Title: gamma-Glutamylglycine

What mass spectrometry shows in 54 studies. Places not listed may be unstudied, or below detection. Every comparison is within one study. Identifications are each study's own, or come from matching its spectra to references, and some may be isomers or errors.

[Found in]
blood plasma (Homo sapiens) [11 studies]
blood serum (Homo sapiens) [6 studies]
blood plasma (Mus musculus) [4 studies]
urine (Homo sapiens) [3 studies]
lung (Mus musculus) [3 studies]
blood serum (Mus musculus) [3 studies]
skeletal muscle (Bos taurus) [2 studies]
cecal contents (Mus musculus) [2 studies]
feces (Mus musculus) [2 studies]
liver (Mus musculus) [2 studies]
gastrocnemius muscle (Mus musculus) [2 studies]
MDCK cells (Canis lupus familiaris) [1 study]
latex (Hevea brasiliensis) [1 study]
blood serum (Homo sapiens with Plasmodium falciparum) [1 study]
liver (Homo sapiens) [1 study]
feces (Homo sapiens) [1 study]
T cells (Homo sapiens) [1 study]
IMR-90 cells (Homo sapiens) [1 study]
clear cell renal cell carcinoma (Homo sapiens) [1 study]
kidney (Homo sapiens) [1 study]
cecal contents (Mus musculus with Clostridioides difficile) [1 study]
blood plasma (Mus musculus with Plasmodium chabaudi) [1 study]
cecum (Mus musculus with Escherichia coli) [1 study]
cecum (Mus musculus) [1 study]
Fh1fl/fl cells (Mus musculus) [1 study]
Fh1-/- cells (Mus musculus) [1 study]
kidney epithelial cells (Mus musculus) [1 study]
kidney (Mus musculus) [1 study]
mesenchymal stem cells (Mus musculus) [1 study]
cultured kidney cells (Mus musculus) [1 study]
colon mucosa (Mus musculus) [1 study]
proximal small intestine contents (Mus musculus) [1 study]
mid small intestine contents (Mus musculus) [1 study]
distal small intestine contents (Mus musculus) [1 study]
bronchoalveolar lavage fluid (Mus musculus) [1 study]
Pfa1 cells (Mus musculus) [1 study]
small cell lung cancer cells (Mus musculus) [1 study]
rumen fluid (Ovis aries) [1 study]
cultured cells (Porphyromonas gingivalis) [1 study]
hippocampus (Rattus norvegicus) [1 study]
blood plasma (Rattus norvegicus) [1 study]
feces (microbial community with Homo sapiens) [1 study]

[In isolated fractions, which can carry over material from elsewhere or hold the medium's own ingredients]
heart interstitial fluid, interstitial fluid (Mus musculus) [1 study]
kidney interstitial fluid, interstitial fluid (Mus musculus) [1 study]
liver interstitial fluid, interstitial fluid (Mus musculus) [1 study]
lung interstitial fluid, interstitial fluid (Mus musculus) [1 study]
mesenchymal stem cells, cytosol (Mus musculus) [1 study]
mesenchymal stem cells, mitochondria (Mus musculus) [1 study]

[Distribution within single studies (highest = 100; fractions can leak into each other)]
Mus musculus: kidney 100, lung 13, liver 9, heart 2
Mus musculus: kidney interstitial fluid interstitial fluid 100, lung interstitial fluid interstitial fluid 42, liver interstitial fluid interstitial fluid 20, heart interstitial fluid interstitial fluid 6

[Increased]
Plasmodium chabaudi infection vs uninfected [plasma of female NZO/HILtJ mice]: 1.5x (n=10)
amoxicillin vs vehicle [luminal contents of the cecum of C57BL/6 mice]: 12x (n=6)
amoxicillin vs vehicle [luminal contents of the colon of C57BL/6 mice]: 10x (n=5)
high-cellulose purified diet vs low-fiber purified diet, both with anti-PD-1 [feces of female C57BL/6J mice bearing subcutaneous tumors]: 3.2x (n=6)
pasture-finished vs grain-finished [cooked pectoralis profundus muscle of Black Angus cattle]: 2.1x (n=18)

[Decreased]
db/db diabetic vs db/m control, both at night (ZT17) [EDTA blood plasma of 10-month-old male db/db mice vs EDTA blood plasma of 10-month-old male db/m mice]: 1.9x (n=3)
obese with neuropathy vs lean controls [blood plasma of obese adults vs blood plasma of lean adults without neuropathy]: 1.6x (n=43)
low-dose glucagon infusion 71 h vs before infusion [blood plasma of healthy adults with overweight or obesity]: 1.8x (n=11)
high-dose glucagon infusion 4 h vs before infusion [blood plasma of healthy adults with overweight or obesity]: 1.8x (n=10)
high-dose glucagon infusion 71 h vs before infusion [blood plasma of healthy adults with overweight or obesity]: 2.7x (n=10)
low-dose glucagon vs placebo, both at 71 h of infusion [blood plasma of healthy adults with overweight or obesity]: 2x (n=10)
high-dose glucagon vs placebo, both at 71 h of infusion [blood plasma of healthy adults with overweight or obesity]: 3.6x (n=10)
24 h after C. difficile challenge vs before challenge [cecal content of cefoperazone-treated adult C57BL/6 mice]: 1.7x (n=7)
30 h after C. difficile challenge vs before challenge [cecal content of cefoperazone-treated adult C57BL/6 mice]: 3.7x (n=7)
week 4 vs week 1 after diagnosis [stool of people with primary Clostridioides difficile infection]: 2.3x (n=36)
Fh1 knockout vs Fh1fl/fl, both with non-targeting siRNA [mouse Fh1-/- kidney-derived cell clones CL1 and CL19 vs mouse Fh1fl/fl kidney-derived cells]: 4.1x (n=5)
Fh1 knockout vs Fh1 floxed, both with Cas9 only [Fh1 floxed mouse kidney epithelial cells expressing Cas9]: 1.5x (n=3)
Exoc5 knockdown vs control [canine MDCK kidney cells]: 9.8x (n=6)
hypoxia vs normoxia [cytosolic fraction of mouse bone marrow mesenchymal stem cells, cultured]: 1.7x (n=4)
tamoxifen-induced GPX4 knockout (48 h) vs untreated [Pfa1 mouse embryonic fibroblast cells]: 2.2x (n=5)
ASCL1-high neuroendocrine floaters vs ASCL1-low non-neuroendocrine stickers [small cell lung cancer cells derived from Rb1/Trp53 floxed (RP) mouse tumours]: 1.6x (n=10)

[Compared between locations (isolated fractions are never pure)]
kidney vs heart [Mus musculus]: 32x higher (n=8)
kidney vs heart interstitial fluid [Mus musculus interstitial fluid]: 14x higher (n=8)
liver vs heart [Mus musculus]: 4x higher (n=8)
liver vs heart interstitial fluid [Mus musculus interstitial fluid]: 2.2x higher (n=8)
lung vs heart [Mus musculus]: 6.7x higher (n=7)
lung vs heart interstitial fluid [Mus musculus interstitial fluid]: 10x higher (n=8)